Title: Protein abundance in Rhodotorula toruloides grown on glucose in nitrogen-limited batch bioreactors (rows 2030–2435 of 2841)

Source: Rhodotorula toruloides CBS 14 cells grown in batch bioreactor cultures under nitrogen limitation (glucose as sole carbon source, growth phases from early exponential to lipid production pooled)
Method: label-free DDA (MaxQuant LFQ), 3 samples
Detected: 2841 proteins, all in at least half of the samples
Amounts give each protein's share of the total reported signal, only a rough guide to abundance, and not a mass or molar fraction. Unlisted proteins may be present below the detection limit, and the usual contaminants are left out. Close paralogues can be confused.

2030. RHTO_04501, rRNA-processing protein	24 ppm
2031. RHTO_02705, Regulator of G protein signaling superfamily protein	24 ppm
2032. RHTO_00472, Paired amphipathic helix protein Sin3a	23 ppm
2033. RHTO_01106, Serine/threonine/tyrosine-interacting protein	23 ppm
2034. RHTO_05114, triacylglycerol lipase	23 ppm
2035. RHTO_04480, Mitochondrial small subunit ribosomal protein S8	23 ppm
2036. RHTO_05749, glycogenin glucosyltransferase	23 ppm
2037. RHTO_07950, Guanine nucleotide-binding protein subunit gamma	23 ppm
2038. RHTO_04685, Alcohol dehydrogenase	23 ppm
2039. RHTO_03561, Arsenite-resistance protein 2	23 ppm
2040. RHTO_01320, Riboflavin kinase	23 ppm
2041. RHTO_06892, WD repeat protein, Quinonprotein alcohol dehydrogenase-like protein	23 ppm
2042. RHTO_00521, 7alpha-cephem-methoxylase P8 chain related protein	23 ppm
2043. RHTO_08154, Allantoicase	23 ppm
2044. RHTO_03462, Proteophosphoglycan ppg4	23 ppm
2045. RHTO_02047, 5-aminolevulinate synthase	23 ppm
2046. RHTO_02991, CDK inhibitor PHO81	23 ppm
2047. RHTO_03636, Stress response protein NST1	23 ppm
2048. RHTO_04189, Protein BFR2	23 ppm
2049. RHTO_00827, Cryptic loci regulator 2 N-terminal domain-containing protein	23 ppm
2050. RHTO_07391, Serine/threonine protein kinase	23 ppm
2051. RHTO_02327, DNA replication licensing factor MCM3	23 ppm
2052. RHTO_02749, Adenylate kinase	23 ppm
2053. RHTO_02775, Ribosomal protein L31, mitochondrial	23 ppm
2054. RHTO_00923, Integral membrane DUF1751 family protein	23 ppm
2055. RHTO_05923, DNA polymerase alpha subunit B	23 ppm
2056. RHTO_01665, 5'-Nucleotidase/apyrase family protein	23 ppm
2057. RHTO_04929, Ribosome biogenesis protein NOP53	23 ppm
2058. RHTO_04580, Nuclear export protein noc3	23 ppm
2059. RHTO_06724, Aldehyde dehydrogenase	23 ppm
2060. RHTO_03557, ABC transporter	23 ppm
2061. RHTO_00229, Alpha-glucosidase, glycoside hydrolase family 13 protein	22 ppm
2062. RHTO_04680, TPR domain containing protein	22 ppm
2063. RHTO_01702, Phospholipase/carboxylesterase family protein	22 ppm
2064. RHTO_04615, Nucleolar 27S pre-rRNA processing, Urb2/Npa2	22 ppm
2065. RHTO_03089, GAF domain-like protein	22 ppm
2066. RHTO_02384, glutathione peroxidase	22 ppm
2067. RHTO_02780, 1-phosphatidylinositol 4-kinase	22 ppm
2068. RHTO_00484, DASH complex subunit ASK1	22 ppm
2069. RHTO_02164, DASH complex subunit DAD3	22 ppm
2070. RHTO_01545, Calcium-activated chloride channel family protein	22 ppm
2071. RHTO_03729, Pre-rRNA processing protein Mrd1	22 ppm
2072. RHTO_01471, Multi antimicrobial extrusion protein family protein	22 ppm
2073. RHTO_05906, 20S pre-rrna processing of protein	22 ppm
2074. RHTO_07970, Mtf2-like C-terminal domain-containing protein	22 ppm
2075. RHTO_02292, 2'-phosphotransferase	22 ppm
2076. RHTO_00948, Alpha/beta hydrolase, epoxide hydrolase-like protein	22 ppm
2077. RHTO_04648, Rho GTPase	22 ppm
2078. RHTO_01928, Uncharacterized protein	22 ppm
2079. RHTO_01802, Uncharacterized protein	22 ppm
2080. RHTO_00312, Guanine deaminase	22 ppm
2081. RHTO_00175, Kinetochore protein Nuf2	22 ppm
2082. TRM5, tRNA (guanine(37)-N1)-methyltransferase	22 ppm
2083. RHTO_00601, Peroxisomal biogenesis factor 3	22 ppm
2084. RHTO_01116, Acyl-CoA thioesterase 8	22 ppm
2085. RHTO_05643, DUF1640-domain-containing protein	22 ppm
2086. RHTO_03484, Fasciclin domain containing protein	22 ppm
2087. RHTO_01677, Memo-related protein	22 ppm
2088. RHTO_06652, SNF2-related domain containing protein	22 ppm
2089. RHTO_07245, Cell cycle control protein, Cwf14	22 ppm
2090. RHTO_07759, CCR4-NOT transcription complex subunit 2	22 ppm
2091. RHTO_04330, 4-amino-5-hydroxymethyl-2-methylpyrimidine phosphate synthase	22 ppm
2092. RHTO_06424, Uncharacterized protein	21 ppm
2093. RHTO_06133, Ubiquitin C	21 ppm
2094. RHTO_07921, Chromatin assembly factor 1 subunit B	21 ppm
2095. RHTO_05575, Ribosome biogenesis protein BMS1	21 ppm
2096. RHTO_01491, COP9 signalosome complex subunit 5	21 ppm
2097. RHTO_06338, Oxidoreductase,Oxoglutarate/iron-dependent oxygenase family	21 ppm
2098. RHTO_00459, Tropine dehydrogenase	21 ppm
2099. RHTO_02597, ABC transporter	21 ppm
2100. RHTO_07418, Mitochondrial import receptor subunit TOM22	21 ppm
2101. RHTO_05817, Thioredoxin Trp26 family protein	21 ppm
2102. RHTO_02641, Cleavage and polyadenylation specificity factor subunit 5	21 ppm
2103. RHTO_00045, Lysine methyltransferase	21 ppm
2104. MCM7, DNA replication licensing factor MCM7	21 ppm
2105. RHTO_07476, Vacuolar protein sorting-associated protein 45	21 ppm
2106. RHTO_03765, Armadillo-type fold domain containing protein	21 ppm
2107. RHTO_02180, tRNA pseudouridine synthase 1	21 ppm
2108. RHTO_05814, Mitogen-activated protein kinase	21 ppm
2109. RHTO_04724, Regulator of chromosome condensation family protein	21 ppm
2110. RHTO_01824, glutathione transferase	21 ppm
2111. RHTO_00309, SUMO-conjugating enzyme UBC9	21 ppm
2112. RHTO_03290, E3 ubiquitin-protein ligase listerin	21 ppm
2113. RHTO_02438, Proteophosphoglycan ppg4	21 ppm
2114. RHTO_02825, Yeast cell wall synthesis Kre9/Knh1-like N-terminal domain-containing protein	21 ppm
2115. RHTO_03535, Uncharacterized protein	21 ppm
2116. RHTO_06974, Aminotransferase, classes I and II	21 ppm
2117. RHTO_06225, Kinetochore protein Mis12/MTW1	21 ppm
2118. RHTO_05660, ATP-dependent (S)-NAD(P)H-hydrate dehydratase	21 ppm
2119. RHTO_03035, Zinc finger, PHD-type protein	21 ppm
2120. RHTO_06798, Inositol metabolism protein Opi10	21 ppm
2121. RHTO_07049, U3 snoRNP-associated protein Rrp9	21 ppm
2122. RHTO_06226, DNA-directed RNA polymerase III subunit RPC9	21 ppm
2123. RHTO_05550, Sulfate transporter family protein	21 ppm
2124. RHTO_00429, alpha-1,2-Mannosidase	21 ppm
2125. RHTO_07373, Neuroguidin-like protein	21 ppm
2126. RHTO_03584, N(6)-L-threonylcarbamoyladenine synthase	21 ppm
2127. RHTO_07782, Putative stress response protein Rds1p	20 ppm
2128. RHTO_04128, Ceramide very long chain fatty acid hydroxylase	20 ppm
2129. RHTO_06526, Autophagy-related protein	20 ppm
2130. RHTO_08114, Replication factor C subunit 1	20 ppm
2131. RHTO_02336, Protein HIR	20 ppm
2132. RHTO_04610, DUF155 domain-containing protein	20 ppm
2133. RHTO_00979, Glycosyltransferase family 8 protein	20 ppm
2134. RHTO_02922, Uncharacterized protein	20 ppm
2135. RHTO_02028, Short-chain dehydrogenase/reductase SDR family protein	20 ppm
2136. RHTO_06555, Aldo/keto reductase	20 ppm
2137. RHTO_07785, Proteophosphoglycan ppg4	20 ppm
2138. RHTO_05102, Protein bcp1	20 ppm
2139. RHTO_00245, DUF292-domain-containing protein	20 ppm
2140. RHTO_00308, Ankyrin repeat protein	20 ppm
2141. RHTO_07743, Signal peptidase complex catalytic subunit SEC11	20 ppm
2142. RHTO_05605, Cystathionine gamma-synthase	20 ppm
2143. RHTO_08021, PaaI_thioesterase family protein, putative	20 ppm
2144. RHTO_01151, Ribosomal RNA-processing protein 43	20 ppm
2145. RHTO_05526, Proteophosphoglycan ppg4	20 ppm
2146. RHTO_03880, Zinc-binding alcohol dehydrogenase	20 ppm
2147. RHTO_03622, Exosome complex component RRP41	20 ppm
2148. RHTO_04343, Golgi reassembly stacking protein 2	20 ppm
2149. RHTO_02484, Proteasome subunit alpha type 1	20 ppm
2150. RHTO_03730, Molecular chaperone	20 ppm
2151. RHTO_01631, Lipocalin-like domain-containing protein	20 ppm
2152. RHTO_02316, PHD finger and BAH domain protein (Snt2)	20 ppm
2153. RHTO_00589, Lipase/esterase family protein	20 ppm
2154. RHTO_00444, Signal recognition particle subunit SRP14	20 ppm
2155. RHTO_05531, FIST domain-containing protein	20 ppm
2156. RHTO_04134, trimethyllysine dioxygenase	20 ppm
2157. RHTO_07110, Uncharacterized protein	20 ppm
2158. RHTO_05231, Dimethylaniline monooxygenase (N-oxide forming)	20 ppm
2159. RHTO_02959, Secretory carrier-associated membrane protein	20 ppm
2160. RHTO_07255, Phox/Bem1p domain containing protein	19 ppm
2161. RHTO_04020, mRNA-decapping enzyme 1B	19 ppm
2162. RHTO_00734, 4-nitrophenylphosphatase	19 ppm
2163. RHTO_06978, Bud emergence protein 1	19 ppm
2164. RHTO_04298, Enoyl-CoA hydratase/isomerase family protein	19 ppm
2165. RHTO_04810, Pyridoxal phosphate homeostasis protein	19 ppm
2166. RHTO_00203, Allergen	19 ppm
2167. RHTO_06719, TPR repeat containing protein	19 ppm
2168. RHTO_04989, Mitochondrial fission 1 protein	19 ppm
2169. RHTO_06079, Glutaryl-CoA dehydrogenase	19 ppm
2170. RHTO_06144, Integrase zinc-binding domain-containing protein	19 ppm
2171. RHTO_02629, Phosphatase dcr2	19 ppm
2172. RHTO_01653, Uncharacterized protein	19 ppm
2173. RHTO_01429, Heat shock transcription factor	19 ppm
2174. RHTO_05954, Uncharacterized protein	19 ppm
2175. RHTO_03437, Proteophosphoglycan ppg4	19 ppm
2176. RHTO_03897, Guanine deaminase	19 ppm
2177. RHTO_07015, rRNA processing protein Enp2	19 ppm
2178. RHTO_03783, Phosphatidyl-N-methylethanolamine N-methyltransferase	19 ppm
2179. RHTO_06030, Ribosomal RNA-processing protein 40	19 ppm
2180. RHTO_06619, Alcohol acetyltransferase	19 ppm
2181. RHTO_05313, 5-oxoprolinase	19 ppm
2182. RHTO_02622, SWR1-complex protein 4	19 ppm
2183. RHTO_06991, Dolichyl-diphosphooligosaccharide--protein glycosyltransferase subunit OST2	19 ppm
2184. RHTO_00266, ABC transporter	19 ppm
2185. RHTO_02770, Inner nuclear membrane protein MAN1	19 ppm
2186. RHTO_05794, Pre-rrna processing protein Utp22	19 ppm
2187. RHTO_06275, Uncharacterized protein	19 ppm
2188. RHTO_02241, Cellular morphogenesis-related protein	19 ppm
2189. RHTO_07812, Phosphoglycerate mutase family protein	19 ppm
2190. RHTO_00361, triacylglycerol lipase	19 ppm
2191. RHTO_04826, Calcium-transporting ATPase	19 ppm
2192. RHTO_05260, Xanthine dehydrogenase/oxidase	19 ppm
2193. RHTO_07328, Adaptin ear-binding coat-associated protein 2	19 ppm
2194. RHTO_03082, Mini-chromosome maintenance complex-binding protein	19 ppm
2195. RHTO_05799, Protein of integral membrane protein, Mpv17/PMP23 family	19 ppm
2196. RHTO_07724, Haloacid dehalogenase	19 ppm
2197. RHTO_06252, 2,4-dienoyl-CoA reductase [(3E)-enoyl-CoA-producing]	19 ppm
2198. RHTO_07131, Chromosome segregation protein	18 ppm
2199. RHTO_03700, Chitin deacetylase	18 ppm
2200. RHTO_04431, Protein of histidine phosphatase superfamily, clade-2	18 ppm
2201. RHTO_02687, Alpha-1,3/1,6-mannosyltransferase ALG2	18 ppm
2202. RHTO_00199, peptide-methionine (S)-S-oxide reductase	18 ppm
2203. RHTO_00622, Ubiquitin-like modifier-activating enzyme ATG7	18 ppm
2204. RHTO_02813, Trafficking protein particle complex subunit	18 ppm
2205. RHTO_00841, 4-nitrophenylphosphatase	18 ppm
2206. RHTO_05229, C-5 sterol desaturase	18 ppm
2207. RHTO_05417, lipoyl(octanoyl) transferase	18 ppm
2208. RHTO_03996, ATP-dependent Clp protease ATP-binding subunit ClpX	18 ppm
2209. RHTO_04533, Ste24 endopeptidase	18 ppm
2210. RHTO_03472, coproporphyrinogen oxidase	18 ppm
2211. RHTO_00929, Thioredoxin	18 ppm
2212. RHTO_05385, Syntaxin 5	18 ppm
2213. RHTO_06277, Signal recognition particle subunit SRP19	18 ppm
2214. RHTO_07465, HECT-type E3 ubiquitin transferase	18 ppm
2215. RHTO_01674, ubiquitinyl hydrolase 1	18 ppm
2216. RHTO_02519, Alcohol dehydrogenase	18 ppm
2217. RHTO_06585, Thymocyte nuclear protein 1	18 ppm
2218. RHTO_00901, Protein disulfide-isomerase	18 ppm
2219. RHTO_06306, Complex 1 LYR protein	18 ppm
2220. RHTO_01896, Mitochondrial escape protein 2	18 ppm
2221. RHTO_02091, Cytochrome c oxidase assembly protein COX11	18 ppm
2222. RHTO_06059, ATP-dependent DNA helicase Hrp3	18 ppm
2223. RHTO_04536, Expansin family protein	18 ppm
2224. RHTO_07066, Succinate dehydrogenase assembly factor 2, mitochondrial	17 ppm
2225. RHTO_07589, pH signal transduction protein	17 ppm
2226. RHTO_02871, Homoserine o-acetyltransferase	17 ppm
2227. RHTO_06292, NADH:ubiquinone oxidoreductase, B12 subunit	17 ppm
2228. RHTO_04477, Jumonji domain containing protein	17 ppm
2229. RHTO_02261, Ribosome biogenesis protein NOC4	17 ppm
2230. RHTO_04180, Gram domain protein	17 ppm
2231. RHTO_02477, Mob1/phocein family protein	17 ppm
2232. RHTO_00337, SHO1 osmosensor	17 ppm
2233. RHTO_00023, Prefoldin subunit 6	17 ppm
2234. RHTO_07949, Oxysterol-binding protein	17 ppm
2235. RHTO_04122, N(6)-adenine-specific DNA methyltransferase	17 ppm
2236. RHTO_02843, Alpha N-terminal protein methyltransferase 1	17 ppm
2237. RHTO_06446, Alpha/Beta hydrolase fold	17 ppm
2238. RHTO_03871, RNA polymerase II transcription factor B subunit 2	17 ppm
2239. RHTO_03184, Ran-binding protein Mog1p	17 ppm
2240. RHTO_01531, Longevity-assurance protein	17 ppm
2241. RHTO_07371, RNA exonuclease 1	17 ppm
2242. RHTO_00464, (2E,6E)-farnesyl diphosphate synthase	17 ppm
2243. RHTO_01771, Nucleolar protein 16	17 ppm
2244. RHTO_04331, peptidylprolyl isomerase	17 ppm
2245. RHTO_02281, DASH complex subunit SPC19	17 ppm
2246. RHTO_07325, DNA damage-inducible protein 1	17 ppm
2247. RHTO_06040, chitin deacetylase	17 ppm
2248. RHTO_02904, Pre-mRNA branch site protein p14	17 ppm
2249. RHTO_06784, 40S ribosomal protein s7	17 ppm
2250. RHTO_01111, Pre-rRNA-processing protein RIX1	17 ppm
2251. RHTO_03776, Acyl-coenzyme A oxidase	17 ppm
2252. RHTO_07535, Fructose-2,6-bisphosphatase	17 ppm
2253. RHTO_01723, Copper transport protein	17 ppm
2254. RHTO_06550, BSD domain protein	17 ppm
2255. RHTO_06441, Cyclin-D1-binding protein 1-like N-terminal domain-containing protein	17 ppm
2256. RHTO_01301, Nucleoporin p58/p45	17 ppm
2257. RHTO_05853, Mitochondrial hypoxia induced protein domain protein	17 ppm
2258. RHTO_02103, Thioredoxin fold domain protein	17 ppm
2259. RHTO_07147, Secretion related GTPase SrgD	17 ppm
2260. RHTO_06962, Hydroxysteroid dehydrogenase-like protein 2	17 ppm
2261. RHTO_07425, Acetolactate synthase	17 ppm
2262. RHTO_04428, Amino acid transmembrane transporter	17 ppm
2263. RHTO_08056, Cyclic-nucleotide phosphodiesterase	17 ppm
2264. RHTO_02523, Chalcone-flavanone isomerase	17 ppm
2265. RHTO_00343, TATA-binding protein-associated factor mot1	17 ppm
2266. RHTO_04061, Uncharacterized protein	17 ppm
2267. RHTO_07341, Amino acid transmembrane transporter	17 ppm
2268. RHTO_03062, alcohol dehydrogenase	17 ppm
2269. RHTO_08066, Protein of gelsolin famlily	16 ppm
2270. RHTO_01726, Phosphoglycerate mutase family protein	16 ppm
2271. RHTO_01675, GATA-binding transcription factor	16 ppm
2272. RHTO_02965, Histone acetyltransferase type B catalytic subunit	16 ppm
2273. RHTO_02644, Large ribosomal subunit protein bL32m	16 ppm
2274. RHTO_07031, Uncharacterized protein	16 ppm
2275. RHTO_06677, DNA topoisomerase 2	16 ppm
2276. RHTO_03183, histidine kinase	16 ppm
2277. RHTO_02021, DNA-directed RNA polymerase II subunit RPB4	16 ppm
2278. RHTO_01241, Serine/threonine-protein phosphatase	16 ppm
2279. RHTO_02278, Formin binding protein	16 ppm
2280. RHTO_03049, Phosphoglycerate mutase	16 ppm
2281. RHTO_05759, Uncharacterized protein	16 ppm
2282. RHTO_00403, CCCH finger DNA binding protein	16 ppm
2283. RHTO_01062, Ab-hydrolase associated lipase	16 ppm
2284. RHTO_04779, Splicing factor Cactin	16 ppm
2285. RHTO_07973, Actin-related protein 5	16 ppm
2286. RHTO_00968, Cell polarity protein, Tea1	16 ppm
2287. RHTO_01730, Uncharacterized protein	16 ppm
2288. CLP1, Polynucleotide 5'-hydroxyl-kinase GRC3	16 ppm
2289. RHTO_00638, Condensin complex subunit 1	16 ppm
2290. RHTO_03688, DNA-directed RNA polymerase subunit beta	16 ppm
2291. RHTO_00241, START-like domain containing protein	16 ppm
2292. RHTO_00803, NAD-dependent protein deacetylase	16 ppm
2293. RHTO_03625, RNA recognition motif domain containing protein	16 ppm
2294. RHTO_07201, Putative lipoate-protein ligase A	16 ppm
2295. RHTO_07223, Peptide alpha-N-acetyltransferase	16 ppm
2296. RHTO_04754, Succinyl-diaminopimelate desuccinylase	16 ppm
2297. RHTO_06566, AAA family ATPase	16 ppm
2298. RHTO_06041, Calcium activated cation channel	16 ppm
2299. RHTO_06370, Uncharacterized protein	16 ppm
2300. RHTO_06196, Trehalose synthase, glycosyltransferase family 4 protein	16 ppm
2301. RHTO_01211, DNA/RNA helicase, DEAD/DEAH box type	16 ppm
2302. RHTO_06095, Glutamate--cysteine ligase	16 ppm
2303. RHTO_02739, EF-hand-like domain containing protein	16 ppm
2304. RHTO_07484, Conserved oligomeric Golgi complex subunit 6	16 ppm
2305. RHTO_06217, SNF7 family protein, charged multivesicular body protein 2A	16 ppm
2306. RHTO_00737, Phosphodiesterase	16 ppm
2307. RHTO_06873, Amidohydrolase family protein	16 ppm
2308. RHTO_01861, O-acetyltransferase	16 ppm
2309. RHTO_05083, Phospholipid-transporting ATPase	16 ppm
2310. RHTO_05615, RNA-processing, Lsm domain protein	15 ppm
2311. RHTO_08004, Glutamate--tRNA ligase, mitochondrial	15 ppm
2312. RHTO_01961, N-acetyltransferase domain-containing protein	15 ppm
2313. RHTO_05404, Phenylacetyl-CoA ligase	15 ppm
2314. RHTO_00588, COP9 signalosome complex subunit 1	15 ppm
2315. RHTO_00509, Conserved oligomeric Golgi complex subunit 8	15 ppm
2316. RHTO_07849, Pyrimidine 5'-nucleotidase	15 ppm
2317. RHTO_03466, Fungal protein	15 ppm
2318. RHTO_00170, Scramblase family protein	15 ppm
2319. RHTO_04990, L-carnitine dehydratase/bile acid-inducible protein F	15 ppm
2320. RHTO_03299, RWD domain containing protein	15 ppm
2321. RHTO_06900, Metallo-beta-lactamase domain containing protein	15 ppm
2322. RHTO_05113, Phosphoglycerate mutase	15 ppm
2323. RHTO_05041, Cellular morphogenesis-related protein	15 ppm
2324. RHTO_01619, Beta-lactamase	15 ppm
2325. RHTO_01922, Alcohol dehydrogenase (NADP+)	15 ppm
2326. RHTO_03828, Short-chain dehydrogenase/reductase SDR family protein	15 ppm
2327. RHTO_04342, 3-beta hydroxysteroid dehydrogenase/isomerase	15 ppm
2328. RHTO_03138, Peptidyl-prolyl cis-trans isomerase	15 ppm
2329. RHTO_00520, Uncharacterized protein	15 ppm
2330. RHTO_04707, Catechol dioxygenase	15 ppm
2331. RHTO_06787, Glycosyltransferase family 90 protein	15 ppm
2332. RHTO_02717, Uncharacterized protein	15 ppm
2333. RHTO_01163, tRNA pseudouridine(55) synthase	15 ppm
2334. RHTO_04324, Signal peptidase complex subunit 2	15 ppm
2335. RHTO_04795, Protein CWC15	15 ppm
2336. RHTO_06534, Chromatin structure-remodeling complex protein Rsc1	15 ppm
2337. RHTO_02900, Acetoacetate-CoA synthase	15 ppm
2338. RHTO_04120, ATP-binding cassette, subfamily G (WHITE), member 2	15 ppm
2339. RHTO_01460, Clathrin assembly protein ap47	15 ppm
2340. RHTO_06844, carnosine N-methyltransferase	15 ppm
2341. RHTO_05275, Yos1-like protein	15 ppm
2342. URM1, Ubiquitin-related modifier 1	15 ppm
2343. RHTO_06195, ABC fatty acid transporter	15 ppm
2344. RHTO_00562, Aspartic-type endopeptidase	15 ppm
2345. RHTO_01872, GATA transcription factor	15 ppm
2346. RHTO_02508, Guanosine-3',5'-bis(diphosphate) 3'-pyrophosphohydrolase MESH1	15 ppm
2347. RHTO_05350, F-box domain, cyclin-like domain containing protein	15 ppm
2348. RHTO_07316, chitin synthase	15 ppm
2349. RHTO_05804, P-loop containing nucleoside triphosphate hydrolase protein	15 ppm
2350. RHTO_01088, SDA1 domain protein	15 ppm
2351. RHTO_02467, Uncharacterized protein	15 ppm
2352. RHTO_06364, Uncharacterized protein	15 ppm
2353. RHTO_00772, Protein N-terminal amidase	15 ppm
2354. RHTO_07823, U3 small nucleolar RNA-associated protein 6	15 ppm
2355. RHTO_08070, Zinc finger, C2H2-type domain containing protein, transcription factor	15 ppm
2356. RHTO_07906, TBP-associated factor 12	14 ppm
2357. RHTO_02008, Transcription initiation factor TFIID subunit 10	14 ppm
2358. RHTO_01943, C-terminal domain kinase, subunit gamma, CTK3	14 ppm
2359. RHTO_04747, Quinone oxidoreductase	14 ppm
2360. RHTO_01627, histidine kinase	14 ppm
2361. RHTO_05291, D-amino-acid oxidase	14 ppm
2362. RHTO_00180, Protein polybromo-1	14 ppm
2363. RHTO_04490, GPN-loop GTPase	14 ppm
2364. RHTO_07017, U3 small nucleolar RNA-associated protein 14	14 ppm
2365. RHTO_04787, Mitochondrial carrier protein RIM2	14 ppm
2366. RHTO_06588, Protein serine/threonine phosphatase	14 ppm
2367. RHTO_03833, Mechanosensitive ion channel protein	14 ppm
2368. RHTO_05514, Phytanoyl-CoA dioxygenase family protein	14 ppm
2369. RHTO_00756, Cytochrome c oxidase, subunit VIIa	14 ppm
2370. RHTO_02670, Uncharacterized protein	14 ppm
2371. RHTO_00105, AP-3 complex subunit delta	14 ppm
2372. RHTO_01591, Integral membrane protein, DUF1295 family protein	14 ppm
2373. RHTO_03542, U3 small nucleolar RNA-associated protein 11	14 ppm
2374. RHTO_01418, Bet1-like protein	14 ppm
2375. RHTO_01349, Lactam utilization protein LamB	14 ppm
2376. RHTO_06115, Mitochondrial carrier protein, S-adenosylmethionine transporter	14 ppm
2377. RHTO_02989, Actin-binding protein	14 ppm
2378. RHTO_02100, ATP-dependent RNA helicase	14 ppm
2379. RHTO_06118, PTK9 protein tyrosine kinase 9	14 ppm
2380. RHTO_07207, Nucleolar protein 14	14 ppm
2381. RHTO_04726, Ysc84 actin-binding domain protein	14 ppm
2382. RHTO_06984, Trafficking protein particle complex subunit 2	14 ppm
2383. RHTO_04712, DNA 3'-5' helicase	14 ppm
2384. RHTO_01748, Serine/arginine repetitive matrix protein 2	14 ppm
2385. RHTO_01655, Pentatricopeptide repeat containing protein	14 ppm
2386. RHTO_06395, Elongation of fatty acids protein	14 ppm
2387. RHTO_01159, Molybdopterin binding domain containing protein	14 ppm
2388. RHTO_07071, Proteinase inhibitor domain containing protein	14 ppm
2389. RHTO_05742, Prefoldin domain protein	14 ppm
2390. RHTO_02466, Ribosomal RNA-processing protein 8	14 ppm
2391. RHTO_04240, Protein of cation efflux protein family, iron transporter	14 ppm
2392. RHTO_04847, Mitochondrial RNA splicing protein	14 ppm
2393. RHTO_05884, Endonuclease/exonuclease/phosphatase family protein	14 ppm
2394. RHTO_06835, Capsule protein, glycosyltransferase family 69 protein	14 ppm
2395. RHTO_00402, tRNA-dihydrouridine synthase 2	14 ppm
2396. RHTO_00431, Ubinuclein middle domain-containing protein	14 ppm
2397. RHTO_02025, NUDIX hydrolase domain containing protein	14 ppm
2398. RHTO_03041, UDP-glucuronic acid decarboxylase 1	14 ppm
2399. RHTO_04402, Kinesin-like protein	14 ppm
2400. RHTO_05644, Zinc finger, MYND-type protein	14 ppm
2401. RHTO_05369, WD repeat protein, U3 small nucleolar RNA-associated protein 12	13 ppm
2402. RHTO_00050, Uncharacterized protein	13 ppm
2403. RHTO_02977, Pre-mRNA-splicing factor RBM22/SLT11	13 ppm
2404. RHTO_07420, Rho GTPase	13 ppm
2405. RHTO_05902, Glycosyltransferase family 2 protein	13 ppm
2406. RHTO_06390, DUF21 and CBS domain containing protein	13 ppm
2407. RHTO_00244, RNA-binding protein 25	13 ppm
2408. RHTO_03221, SH3 domain protein	13 ppm
2409. RHTO_00603, WW domain-binding protein 4	13 ppm
2410. RHTO_05497, Class E vacuolar protein-sorting machinery protein hse2	13 ppm
2411. RHTO_07621, Fucosyltransferase	13 ppm
2412. RHTO_00406, Conserved oligomeric Golgi complex subunit 4	13 ppm
2413. RHTO_05499, DNA ligase	13 ppm
2414. RHTO_03638, mitochondrial intermediate peptidase	13 ppm
2415. RHTO_06832, OTU domain-containing protein 6B	13 ppm
2416. RHTO_06369, Vacuolar protein sorting 26	13 ppm
2417. RHTO_08124, Uncharacterized protein	13 ppm
2418. RHTO_06823, Putative tRNA (cytidine(32)/guanosine(34)-2'-O)-methyltransferase	13 ppm
2419. RHTO_08147, Elongator complex protein 1	13 ppm
2420. RHTO_00091, GTP-binding protein LepA	13 ppm
2421. PAN3, PAN2-PAN3 deadenylation complex subunit PAN3	13 ppm
2422. RHTO_03397, Proteophosphoglycan ppg4	13 ppm
2423. RHTO_00525, Sel1-like and Tetratricopeptide-like helical domain containing protein	13 ppm
2424. RHTO_02918, Serine/arginine repetitive matrix protein 2	13 ppm
2425. RHTO_07916, Conserved oligomeric Golgi complex subunit 5	13 ppm
2426. RHTO_01206, Peroxisomal carrier protein, adenine nucleotide transporter	13 ppm
2427. RHTO_04982, Rho GTPase-activating protein	13 ppm
2428. RHTO_03474, Chorismate mutase / prephenate dehydratase	13 ppm
2429. RHTO_01921, Metallo-beta-lactamase domain containing protein	13 ppm
2430. RHTO_02812, Elongator complex protein 3	13 ppm
2431. RHTO_01768, Pentafunctional AROM polypeptide	13 ppm
2432. RHTO_06019, RNA helicase	13 ppm
2433. RHTO_05712, Beta-1,3-mannanase	13 ppm
2434. RHTO_05929, alpha,alpha-trehalase	13 ppm
2435. RHTO_01279, Ribosomal RNA-processing protein 7 C-terminal domain-containing protein	13 ppm